**LIPaSe related (lips-15) in Caenorhabditis elegans**

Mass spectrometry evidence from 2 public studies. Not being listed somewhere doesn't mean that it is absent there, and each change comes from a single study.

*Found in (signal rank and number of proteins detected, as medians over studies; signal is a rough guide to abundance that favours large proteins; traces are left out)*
- dauer larva [rank 700 of 3100 (1 study)]

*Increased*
- adult day 12 vs adult day 2, both control RNAi, in whole adult Caenorhabditis elegans worms fed E. coli HT115: 8.3-fold (n=5)

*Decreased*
- L3 larvae (exiting dauer) vs dauer larvae, in whole daf-2(e1370) mutant Caenorhabditis elegans larvae: quantified only in dauer (n=3)